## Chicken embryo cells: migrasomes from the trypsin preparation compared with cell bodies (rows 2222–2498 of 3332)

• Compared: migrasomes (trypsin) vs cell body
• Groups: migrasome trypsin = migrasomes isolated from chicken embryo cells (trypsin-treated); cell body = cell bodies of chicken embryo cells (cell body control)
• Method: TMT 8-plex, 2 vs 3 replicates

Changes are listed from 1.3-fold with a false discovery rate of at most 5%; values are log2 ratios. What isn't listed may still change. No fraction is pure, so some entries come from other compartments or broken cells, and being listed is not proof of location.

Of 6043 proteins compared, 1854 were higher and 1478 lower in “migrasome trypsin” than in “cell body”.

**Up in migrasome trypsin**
• YRK (Proto-oncogene tyrosine-protein kinase Yrk) [Q02977] [+1.0, q=0.006]
• A0A3Q3ALH5 (Uncharacterized protein) [+1.0, q=0.01]
• ATAD3B (AAA domain-containing protein) [A0A1D5PVA4] [+1.0, q=0.003]
• SIL1 (Fes1 domain-containing protein) [F1NWG7] [+1.0, q=0.03]
• TNFRSF1B (Uncharacterized protein) [A0A1D5PTU3] [+1.0, q=0.001]
• HIBADH (3-hydroxyisobutyrate dehydrogenase) [A0A1D5PQ96] [+1.0, q=0.001]
• UTP6 (Uncharacterized protein) [F1NLG7] [+1.0, q=0.005]
• SPCS1 (Microsomal signal peptidase 12 kDa subunit) [E1BX11] [+1.0, q=0.006]
• EPHB3 (Receptor protein-tyrosine kinase) [F1NIS8] [+1.0, q=0.001]
• IMMP1L (Mitochondrial inner membrane protease subunit) [F1P533] [+1.0, q=0.001]
• MRPS23 (MRP-S23 domain-containing protein) [E1C2E9] [+1.0, q=0.0009]
• MCCC1 (Uncharacterized protein) [F1NYK3] [+1.0, q=0.003]
• rbf (ATP synthase subunit e, mitochondrial) [Q9YH14] [+1.0, q=0.009]
• METTL15P1 (Uncharacterized protein) [F1NEP7] [+1.0, q=0.005]
• LOC107057078 (Aldedh domain-containing protein) [E1BT93] [+1.0, q=0.004]
• PTPRM (Protein-tyrosine-phosphatase) [A0A1D5PHX3] [+1.0, q=0.02]
• SLC1A4 (Uncharacterized protein) [E1BRV6] [+1.0, q=0.002]
• ALDH1L2 (10-formyltetrahydrofolate dehydrogenase) [F1P130] [+1.0, q=0.004]
• ZDHHC15 (Palmitoyltransferase) [F1NP33] [+1.0, q=0.04]
• SFXN2 (Sidoreflexin) [F1NDD1] [+1.0, q=0.002]
• DNAJC25 (J domain-containing protein) [F1NCU8] [+1.0, q=0.008]
• A0A3Q2U118 (PLD phosphodiesterase domain-containing protein) [+1.0, q=0.03]
• CD36 (Glycoprotein IIIb) [F1NER9] [+1.0, q=0.005]
• BAK1 (Uncharacterized protein) [Q5F404] [+1.0, q=0.001]
• SELENOT (Thioredoxin reductase-like selenoprotein T) [Q5ZJN8] [+1.0, q=0.003]
• MRPL23 (Uncharacterized protein) [F1NVZ3] [+1.0, q=0.02]
• ATP1A3 (Sodium/potassium-transporting ATPase subunit alpha-3) [P24798] [+1.0, q=0.001]
• TOR1B (Torsin family 1 member B) [A0A1L1RTK2] [+1.0, q=0.02]
• FGFR2 (Fibroblast growth factor receptor) [A0A1D5NXU2] [+1.0, q=0.01]
• RAB23 (Uncharacterized protein) [F1NTT5] [+1.0, q=0.002]
• MYOF (Uncharacterized protein) [A0A3Q2UFL2] [+1.0, q=0.005]
• PHB2 (Prohibitin-2) [Q5ZMN3] [+1.0, q=0.002]
• MYO1B (Uncharacterized protein) [F1NTJ5] [+1.0, q=0.002]
• DNAJB12 (J domain-containing protein) [A0A1D5P1X0] [+1.0, q=0.002]
• MARCKSL1 (Uncharacterized protein) [Q5ZKS0] [+1.0, q=0.002]
• ARSG (Sulfatase domain-containing protein) [A0A3Q2U7K0] [+1.0, q=0.01]
• MLYCD (Uncharacterized protein) [F1NTR0] [+1.0, q=0.005]
• MRPL19 (Uncharacterized protein) [A0A1D5P899] [+1.0, q=0.001]
• PTX3 (LamGL domain-containing protein) [R4GIZ2] [+1.0, q=0.01]
• TRMT10C (Mitochondrial ribonuclease P protein 1) [F1NMQ4] [+1.0, q=0.003]
• TMLHE (Trimethyllysine dioxygenase, mitochondrial) [Q5F4B3] [+1.0, q=0.001]
• LOC107049953 (Uncharacterized protein) [A0A3Q2TV01] [+1.0, q=0.01]
• LIPML2 (Lipase) [A0A1L1RW86] [+1.0, q=0.02]
• FAT4 (Uncharacterized protein) [F1NLP0] [+1.0, q=0.03]
• LCLAT1 (Lysocardiolipin acyltransferase 1) [A0A452J841] [+1.0, q=0.002]
• PXDNL (Peroxidase) [A0A1D5PAD4] [+0.9, q=0.02]
• MRPL45 (Tim44 domain-containing protein) [A0A1D5P5X8] [+0.9, q=0.02]
• TGFBI (Transforming growth factor-beta-induced protein ig-h3) [A0A1D5PXP9] [+0.9, q=0.005]
• NAGLU (Uncharacterized protein) [A0A1D5NU78] [+0.9, q=0.002]
• TGFB2 (Transforming growth factor beta) [F1NNP2] [+0.9, q=0.003]
• MRPS11 (Uncharacterized protein) [Q5ZL20] [+0.9, q=0.04]
• FAM213A (Uncharacterized protein) [A0A1D5PW05] [+0.9, q=0.003]
• MGAT2 (Alpha-1,6-mannosyl-glycoprotein 2-beta-N-acetylglucosaminyltransferase) [A0A1D5PJ47] [+0.9, q=0.002]
• HIBCH (3-hydroxyisobutyryl-CoA hydrolase, mitochondrial) [Q5ZJ60] [+0.9, q=0.001]
• CTSA (Carboxypeptidase) [A0A1L1RKJ5] [+0.9, q=0.001]
• MGAT5 (Alpha-1,6-mannosyl-glycoprotein 6-beta-N-acetylglucosaminyltransferase) [F1NEL5] [+0.9, q=0.003]
• VSTM2L (Ig-like domain-containing protein) [F1NX98] [+0.9, q=0.02]
• TMEM33 (Uncharacterized protein) [E1BW27] [+0.9, q=0.002]
• PCBD2 (4a-hydroxytetrahydrobiopterin dehydratase) [F1P3K7] [+0.9, q=0.001]
• TMEM177 (Transmembrane protein 177) [E1BWW7] [+0.9, q=0.01]
• ABAT ((S)-3-amino-2-methylpropionate transaminase) [E1C8M8] [+0.9, q=0.02]
• A0A3Q3AKJ5 (Uncharacterized protein) [+0.9, q=0.002]
• B4GALT3 (Uncharacterized protein) [A0A1D5P3C1] [+0.9, q=0.005]
• KIAA1161 (Myogenesis-regulating glycosidase) [F1NB98] [+0.9, q=0.05]
• ERGIC3 (Uncharacterized protein) [R4GJ83] [+0.9, q=0.002]
• SLC25A24 (Uncharacterized protein) [A0A3Q2TTG3] [+0.9, q=0.002]
• PCCA (Propanoyl-CoA:carbon dioxide ligase subunit alpha) [F1P0M2] [+0.9, q=0.002]
• ARL15 (Uncharacterized protein) [A0A1D5NU31] [+0.9, q=0.001]
• A0A1D5NXZ5 (4_1_CTD domain-containing protein) [+0.9, q=0.01]
• DAAM2 (Disheveled-associated activator of morphogenesis 2) [A0A5H1ZRJ8] [+0.9, q=0.003]
• LOC107049128 (Uncharacterized protein) [E1BXV2] [+0.9, q=0.002]
• A0A3Q2U164 (Uncharacterized protein) [+0.9, q=0.001]
• ITGA7 (Integrin_alpha2 domain-containing protein) [A0A1D5PVU7] [+0.9, q=0.002]
• SH3BP4 (Uncharacterized protein) [F1P4F1] [+0.9, q=0.002]
• GFM1 (Elongation factor G, mitochondrial) [F1P0J0] [+0.9, q=0.001]
• DNAJC19 (J domain-containing protein) [A0A1D5PZ83] [+0.9, q=0.002]
• PCMT1L (Protein-L-isoaspartate O-methyltransferase) [A0A1D5PTS6] [+0.9, q=0.002]
• MANEA (Uncharacterized protein) [F1NWI5] [+0.9, q=0.005]
• AQP3 (Aquaglyceroporin-3) [F1NWH5] [+0.9, q=0.002]
• NSDHL (3Beta_HSD domain-containing protein) [E1C279] [+0.9, q=0.002]
• SPIA4 (SERPIN domain-containing protein) [E1BS56] [+0.9, q=0.003]
• LONP1 (Lon protease homolog, mitochondrial) [A0A1D5NYJ2] [+0.9, q=0.001]
• MBLAC2 (Acyl-coenzyme A thioesterase MBLAC2) [Q5F336] [+0.9, q=0.01]
• NAALADL2 (Peptidase_M28 domain-containing protein) [A0A1D5P7X7] [+0.9, q=0.002]
• THY1 (Thy-1 antigen) [E1C6J9] [+0.9, q=0.003]
• FAT1 (Uncharacterized protein) [A0A3Q2UCD0] [+0.9, q=0.04]
• TGFB1 (Transforming growth factor beta-1 proprotein) [P09531] [+0.9, q=0.003]
• ACOT9 (Uncharacterized protein) [A0A3Q2UMG1] [+0.9, q=0.0009]
• RAB8B (Uncharacterized protein) [E1C080] [+0.9, q=0.04]
• ABCB8 (Uncharacterized protein) [A0A1D5P356] [+0.9, q=0.01]
• COL5A1 (Fibrillar collagen NC1 domain-containing protein) [A0A1D5PE74] [+0.9, q=0.02]
• P2RX4 (P2X purinoceptor) [F1NC81] [+0.9, q=0.05]
• AGPAT5 (PlsC domain-containing protein) [E1BSZ0] [+0.9, q=0.002]
• EIF2AK3 (Protein kinase domain-containing protein) [E1BX69] [+0.9, q=0.005]
• LAMTOR5 (Late endosomal/lysosomal adaptor and MAPK and MTOR activator 5) [F1NRX4] [+0.9, q=0.002]
• NOA1 (G domain-containing protein) [A0A1D5PIQ9] [+0.9, q=0.002]
• GCNT1 (Uncharacterized protein) [F1NU59] [+0.9, q=0.002]
• RCC1L (Uncharacterized protein) [F1P3N0] [+0.9, q=0.001]
• TGFBR2 (Serine/threonine-protein kinase receptor) [A0A1I7Q417] [+0.9, q=0.01]
• FYN (Tyrosine-protein kinase) [A0A3Q2U639] [+0.9, q=0.004]
• SLC25A30 (Uncharacterized protein) [F1NXC0] [+0.9, q=0.003]
• ELMOD2 (ELMO domain-containing protein) [E1C592] [+0.9, q=0.005]
• AGR2 (Uncharacterized protein) [E1C937] [+0.9, q=0.007]
• MIPEP (Peptidase_M3 domain-containing protein) [F1P174] [+0.9, q=0.001]
• RPL24 (TRASH domain-containing protein) [A0A1L1RLL0] [+0.9, q=0.04]
• CS (Citrate synthase) [A0A1D5PLS2] [+0.9, q=0.01]
• SERBP1 (HABP4_PAI-RBP1 domain-containing protein) [F1NYE5] [+0.9, q=0.01]
• CRB2 (Uncharacterized protein) [E1BYW1] [+0.9, q=0.009]
• P3H2 (Prolyl 3-hydroxylase 2) [Q6JHU7] [+0.9, q=0.02]
• GLB1L (Acid beta-galactosidase) [F1NW93] [+0.9, q=0.04]
• MCAT (PKS_AT domain-containing protein) [A0A1D5PZK7] [+0.9, q=0.001]
• NDUFS2 (Complex I-49kD) [A0A1D5PBM6] [+0.9, q=0.002]
• A0A3Q3A6C1 (Protein phosphatase 1 regulatory inhibitor subunit 1A) [+0.9, q=0.002]
• P2X1 (P2X purinoceptor) [Q8AWC0] [+0.9, q=0.008]
• A0A3Q2U2V1 (Uncharacterized protein) [+0.9, q=0.01]
• MFGE8 (Lactadherin) [E1C0K5] [+0.9, q=0.004]
• TINAGL1 (SMB domain-containing protein) [F1N8G6] [+0.9, q=0.02]
• SUMF2 (FGE-sulfatase domain-containing protein) [F1NWF3] [+0.9, q=0.01]
• COL5A2 (Uncharacterized protein) [A0A3Q2UBM2] [+0.9, q=0.03]
• COQ5 (2-methoxy-6-polyprenyl-1,4-benzoquinol methylase, mitochondrial) [F1NBB0] [+0.9, q=0.003]
• CLPTM1L (Cleft lip and palate transmembrane protein 1-like protein) [F1NME5] [+0.9, q=0.004]
• PDP2 (PPM-type phosphatase domain-containing protein) [F1NW03] [+0.9, q=0.002]
• MTERF3 (Transcription termination factor 3, mitochondrial) [A0A1L1RNV4] [+0.9, q=0.04]
• cRac1B (small monomeric GTPase) [O93466] [+0.9, q=0.003]
• RPL19 (Ribosomal protein L19) [Q5ZKK8] [+0.9, q=0.01]
• PMPCA (Alpha-MPP) [Q5ZJ49] [+0.9, q=0.004]
• OLFM2 (Olfactomedin-like domain-containing protein) [A0A3Q2TSI1] [+0.9, q=0.003]
• TMED2 (GOLD domain-containing protein) [Q5ZKB0] [+0.9, q=0.007]
• LOC421792 (Rhodanese domain-containing protein) [Q5ZI12] [+0.9, q=0.001]
• DBT (Dihydrolipoamide acetyltransferase component of pyruvate dehydrogenase complex) [A0A1D5PWD8] [+0.9, q=0.003]
• CANT1 (Uncharacterized protein) [A0A3Q3ASX6] [+0.9, q=0.001]
• POLG2 (DNA polymerase subunit gamma-2, mitochondrial) [F1NM24] [+0.9, q=0.002]
• MRPL51 (Large ribosomal subunit protein mL51) [Q5ZKG1] [+0.9, q=0.001]
• MCUR1 (Uncharacterized protein) [E1BZ36] [+0.9, q=0.003]
• ECI1 (Uncharacterized protein) [A0A1D5PU43] [+0.9, q=0.0009]
• CSF1R (Receptor protein-tyrosine kinase) [F1N869] [+0.9, q=0.007]
• BCKDHA (2-oxoisovalerate dehydrogenase subunit alpha) [A0A1D5NUJ3] [+0.9, q=0.02]
• LOC107055115 (Guanylate cyclase) [A0A1D5P3H2] [+0.9, q=0.004]

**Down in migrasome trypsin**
• CLUH (Clustered mitochondria protein homolog) [F1N988] [-0.6, q=0.02]
• ZNF622 (Zinc finger protein 622) [A0A1D5PB45] [-0.6, q=0.005]
• RNF126 (RING-type domain-containing protein) [A0A1D5NZC4] [-0.6, q=0.02]
• GTF2E2 (Transcription initiation factor IIE subunit beta) [Q5ZIE1] [-0.6, q=0.04]
• MAK16 (Protein MAK16 homolog) [E1BX01] [-0.6, q=0.04]
• LGMN (Asparaginyl endopeptidase) [E1C958] [-0.6, q=0.009]
• SPG21 (Maspardin) [R4GJ87] [-0.6, q=0.05]
• UBA5 (Ubiquitin-like modifier-activating enzyme 5) [Q6IVA4] [-0.6, q=0.004]
• YJU2 (Splicing factor YJU2) [A0A1D5PCS6] [-0.6, q=0.004]
• LUZP1 (Uncharacterized protein) [R4GHN9] [-0.6, q=0.01]
• PAPSS2 (3'-phosphoadenosine-5'-phosphosulfate synthase) [A0A1D5P1D0] [-0.6, q=0.04]
• GOLGA4 (GRIP domain-containing protein) [A0A3Q2UCL0] [-0.6, q=0.003]
• ATG101 (Autophagy-related protein 101) [A0A1L1S0P7] [-0.6, q=0.003]
• PYCRL (Pyrroline-5-carboxylate reductase) [A0A1D5NV93] [-0.6, q=0.01]
• UBE3A (Ubiquitin-protein ligase E3A) [A0A1D5PTI9] [-0.6, q=0.02]
• RTF1 (Plus3 domain-containing protein) [F6QYT5] [-0.6, q=0.01]
• SNX3 (PX domain-containing protein) [Q5ZIA3] [-0.6, q=0.008]
• A0A3Q2TZR3 (Uncharacterized protein) [-0.6, q=0.04]
• TICAM1 (TIR domain-containing adapter molecule 1) [R4GIF2] [-0.6, q=0.02]
• NFKBIE (ANK_REP_REGION domain-containing protein) [E1C2E7] [-0.6, q=0.006]
• ARID2 (Uncharacterized protein) [A0A1D5PM14] [-0.6, q=0.004]
• CAMK2D (Calcium/calmodulin-dependent protein kinase type II delta chain) [Q5ZKI0] [-0.6, q=0.006]
• EEF1A (Elongation factor 1-alpha 1) [Q90835] [-0.6, q=0.009]
• NR13 (Anti-apoptotic protein NR13) [Q90ZN1] [-0.6, q=0.01]
• NCBP1 (Nuclear cap-binding protein subunit 1) [Q5ZJZ6] [-0.6, q=0.02]
• CAPN1 (Calcium-activated neutral proteinase 1) [A0A1D5PEK3] [-0.6, q=0.04]
• SRR (PALP domain-containing protein) [F1N9S5] [-0.6, q=0.02]
• CLASP2 (Uncharacterized protein) [A0A3Q2U2T5] [-0.6, q=0.006]
• UTP4 (WD_REPEATS_REGION domain-containing protein) [E1C4A9] [-0.6, q=0.003]
• HSPB8 (Heat shock protein beta-8) [E1C6V0] [-0.6, q=0.005]
• EPHA2 (Receptor protein-tyrosine kinase) [A0A1D5PXE5] [-0.6, q=0.01]
• RAD23A (UV excision repair protein RAD23) [A0A1D5P2K1] [-0.6, q=0.008]
• SART3 (Uncharacterized protein) [A0A1D5P378] [-0.6, q=0.004]
• AGFG1 (Arf-GAP domain-containing protein) [A0A1L1RLY0] [-0.6, q=0.005]
• ACBD5 (Acyl-CoA-binding domain-containing protein 5) [Q5ZHQ6] [-0.6, q=0.004]
• POLR2B (DNA-directed RNA polymerase subunit beta) [F1NCB0] [-0.6, q=0.02]
• CRYM (Ketimine reductase mu-crystallin) [A0A1L1RZH6] [-0.6, q=0.01]
• DDX1 (ATP-dependent RNA helicase DDX1) [F1NV49] [-0.6, q=0.03]
• MED18 (Mediator of RNA polymerase II transcription subunit 18) [R4GFA9] [-0.6, q=0.009]
• GAPVD1 (Uncharacterized protein) [A0A3Q2U5Y6] [-0.6, q=0.004]
• RNPEP (Leuk-A4-hydro_C domain-containing protein) [A0A3Q2U611] [-0.6, q=0.004]
• RIN2 (SH2 domain-containing protein) [F1P3K9] [-0.6, q=0.04]
• AFTPH (Clathrin_bdg domain-containing protein) [A0A3Q2UH35] [-0.6, q=0.01]
• GSPT2 (Tr-type G domain-containing protein) [A0A1D5PYQ3] [-0.6, q=0.004]
• HAT1 (Histone acetyltransferase type B catalytic subunit) [F1P5A3] [-0.6, q=0.005]
• ATP6V1G3 (V-type proton ATPase subunit G) [A0A1D5P6L6] [-0.6, q=0.03]
• PES1 (Pescadillo homolog) [F1NP58] [-0.6, q=0.006]
• CACYBP (Calcyclin-binding protein) [E1BQN9] [-0.6, q=0.003]
• CBL (E3 ubiquitin-protein ligase CBL) [F1NXW5] [-0.6, q=0.01]
• PPIL1 (Peptidyl-prolyl cis-trans isomerase) [A0A1D5PW44] [-0.6, q=0.04]
• CUX1 (Protein CASP) [F1NGM7] [-0.6, q=0.008]
• SWAP70 (Switch-associated protein 70) [F1N8E4] [-0.6, q=0.02]
• ADRM1 (Proteasomal ubiquitin receptor ADRM1) [A0A1D5NTD3] [-0.6, q=0.02]
• DPP9 (Uncharacterized protein) [A0A3Q2U8J3] [-0.6, q=0.01]
• DOCK7 (Uncharacterized protein) [A0A3Q2U5Y3] [-0.6, q=0.009]
• STK10 (Serine/threonine-protein kinase 10) [F1NBT0] [-0.6, q=0.008]
• UFL1 (E3 UFM1-protein ligase 1) [Q5ZMG1] [-0.6, q=0.01]
• MICALL1 (Uncharacterized protein) [A0A3Q2TYM6] [-0.6, q=0.03]
• BTF3 (Transcription factor BTF3) [H9L166] [-0.6, q=0.005]
• G3BP2 (Uncharacterized protein) [E1C769] [-0.6, q=0.005]
• RTCB (RNA-splicing ligase RtcB homolog) [F1NYI3] [-0.6, q=0.004]
• PDCD10 (Programmed cell death protein 10) [Q5ZIV5] [-0.6, q=0.04]
• UBE2V2 (Ubiquitin-conjugating enzyme E2 variant 2) [A0A1L1RZV0] [-0.6, q=0.007]
• MTHFD1 (C-1-tetrahydrofolate synthase, cytoplasmic) [F1NMC3] [-0.6, q=0.009]
• FGD4 (Uncharacterized protein) [A0A1D5P3P3] [-0.6, q=0.02]
• TBC1D23 (TBC1 domain family member 23) [F1NP38] [-0.6, q=0.01]
• CCDC93 (Coiled-coil domain-containing protein 93) [Q5ZKI4] [-0.6, q=0.02]
• RRP7A (RRP7 domain-containing protein) [A0A1L1RS10] [-0.6, q=0.03]
• BTF3L4 (Transcription factor BTF3) [F1NKT5] [-0.6, q=0.03]
• ACY1 (N-acyl-L-amino-acid amidohydrolase) [A0A1D5PAU7] [-0.6, q=0.01]
• PCIF1 (WW domain-containing protein) [E1BR74] [-0.6, q=0.007]
• PRKX (Uncharacterized protein) [A0A1D5PQ88] [-0.6, q=0.04]
• SNAPIN (SNARE-associated protein Snapin) [R4GG77] [-0.6, q=0.04]
• CCDC25 (Coiled-coil domain-containing protein 25) [A0A3Q2UCS5] [-0.6, q=0.03]
• CXorf23 (BCLAF1 and THRAP3 family member 3) [F1NKX9] [-0.6, q=0.02]
• RNASEH2B (Ribonuclease H2 subunit B) [A0A1D5PKI1] [-0.6, q=0.006]
• SUGP1 (Uncharacterized protein) [A0A3Q2U9G4] [-0.6, q=0.01]
• RPRD2 (CID domain-containing protein) [H9L0N7] [-0.6, q=0.004]
• MEMO1 (Mediator of ErbB2-driven cell motility 1) [A0A1D5P0V5] [-0.6, q=0.009]
• GCC2 (GRIP domain-containing protein) [F1P4P9] [-0.6, q=0.007]
• WDR75 (Uncharacterized protein) [A0A1D5P786] [-0.6, q=0.04]
• B9D2 (RNase_PH domain-containing protein) [A0A3Q2UEW0] [-0.6, q=0.03]
• BORCS8 (Uncharacterized protein) [E1C745] [-0.6, q=0.02]
• EXOSC2 (Ribosomal RNA-processing protein 4) [A0A1L1RZU7] [-0.6, q=0.03]
• PLEKHA6 (PH domain-containing protein) [A0A1D5PDK0] [-0.6, q=0.03]
• CALCOCO2 (SKICH domain-containing protein) [E1BRX6] [-0.5, q=0.01]
• COTL1 (ADF actin binding protein) [C7G537] [-0.5, q=0.04]
• NUDCD2 (CS domain-containing protein) [E1BUG9] [-0.5, q=0.005]
• SRPK1 (Protein kinase domain-containing protein) [A0A1D5PFV9] [-0.5, q=0.004]
• GALK2 (Uncharacterized protein) [A0A1D5PGB1] [-0.5, q=0.02]
• STRIP1 (Uncharacterized protein) [A0A1D5PKP4] [-0.5, q=0.04]
• KPNA3 (Importin subunit alpha) [F1NV68] [-0.5, q=0.009]
• SH3GLB1 (Endophilin-B1) [Q5ZIR1] [-0.5, q=0.04]
• TRIM33 (Tripartite motif containing 33) [F1P5H8] [-0.5, q=0.03]
• TRIP4 (ASCH domain-containing protein) [A0A1D5P868] [-0.5, q=0.04]
• MRE11 (Double-strand break repair protein) [A0A3Q2UAJ7] [-0.5, q=0.009]
• EPN2 (ENTH domain-containing protein) [A0A1D5P094] [-0.5, q=0.006]
• ARID1A (ARID domain-containing protein) [A0A1D5PTI4] [-0.5, q=0.006]
• PHYHIPL (Fibronectin type-III domain-containing protein) [A0A1D5P7V0] [-0.5, q=0.02]
• RNGTT (mRNA-capping enzyme) [A0A3Q2UC80] [-0.5, q=0.02]
• HDLBP (Vigilin) [E1C3A9] [-0.5, q=0.02]
• RRP15 (RRP15-like protein) [F1P155] [-0.5, q=0.003]
• CASP7 (Caspase-7) [F1NV61] [-0.5, q=0.05]
• QARS (Glutaminyl-tRNA synthetase) [A0A1D5PUZ2] [-0.5, q=0.01]
• KPNA4 (Importin subunit alpha) [Q5ZLF7] [-0.5, q=0.01]
• VPS33A (Uncharacterized protein) [A0A1L1RLU2] [-0.5, q=0.02]
• LD (Formin) [Q05858] [-0.5, q=0.007]
• RPS21 (40S ribosomal protein S21) [E1BSJ2] [-0.5, q=0.02]
• TAB1 (PPM-type phosphatase domain-containing protein) [F1NEQ2] [-0.5, q=0.01]
• CSTA (Cystatin domain-containing protein) [F1NHG8] [-0.5, q=0.05]
• GOLGA1 (GRIP domain-containing protein) [E1BQX8] [-0.5, q=0.008]
• CGNL1 (Uncharacterized protein) [E1BYS5] [-0.5, q=0.04]
• ILKAP (PPM-type phosphatase domain-containing protein) [E1BYA9] [-0.5, q=0.005]
• IREB2 (Iron-responsive element-binding protein 2) [A0A1D5PQ17] [-0.5, q=0.008]
• NUP205 (Uncharacterized protein) [E1BV83] [-0.5, q=0.01]
• RUVBL1 (RuvB-like helicase) [F1N8Z4] [-0.5, q=0.02]
• CLIC3 (GST N-terminal domain-containing protein) [A0A1D5PD90] [-0.5, q=0.01]
• PSMB2 (Proteasome subunit beta) [R4GLB3] [-0.5, q=0.005]
• NSUN2 (NOL1/NOP2/Sun domain family member 2) [F1NJM1] [-0.5, q=0.004]
• IMPA1 (Inositol-1-monophosphatase) [A0A1D5PHE2] [-0.5, q=0.03]
• HMOX2 (Heme oxygenase) [E1C7J0] [-0.5, q=0.02]
• PPP1R7 (LRRcap domain-containing protein) [A0A1D5P8C5] [-0.5, q=0.007]
• LOC107051050 (Uncharacterized protein) [A0A3Q2UF40] [-0.5, q=0.02]
• TANGO2 (Uncharacterized protein) [Q5ZI44] [-0.5, q=0.01]
• A0A1D5P3C8 (SECIS binding protein 2 like) [-0.5, q=0.04]
• DPYD (Dihydropyrimidine dehydrogenase) [A0A3Q2TU25] [-0.5, q=0.03]
• UAP1 (Uncharacterized protein) [A0A1D5PAQ3] [-0.5, q=0.008]
• CA9 (Carbonic anhydrase) [F1NIF0] [-0.5, q=0.01]
• A0A3Q2U1I7 (CKK domain-containing protein) [-0.5, q=0.007]
• UBE2D1 (UBC core domain-containing protein) [E1BZJ2] [-0.5, q=0.02]
• OSBPL9 (Oxysterol-binding protein) [A0A3Q2U913] [-0.5, q=0.007]
• ZFYVE21 (FYVE-type domain-containing protein) [A0A1D5P9F4] [-0.5, q=0.005]
• FYCO1 (Uncharacterized protein) [A0A1D5NWC3] [-0.5, q=0.03]
• MED17 (Mediator of RNA polymerase II transcription subunit 17) [F1NY10] [-0.5, q=0.04]
• TP53RK (Non-specific serine/threonine protein kinase) [F1NQ96] [-0.5, q=0.008]
• ALDH6 (Aldehyde dehydrogenase) [Q9DD46] [-0.5, q=0.05]
• E1BV10 (Chromosome alignment maintaining phosphoprotein 1) [-0.5, q=0.01]
• POLR1C (DNA-directed RNA polymerases I and III subunit RPAC1) [A0A1L1RS34] [-0.5, q=0.03]
• IMP3 (S4 RNA-binding domain-containing protein) [A0A3Q2U8J0] [-0.5, q=0.006]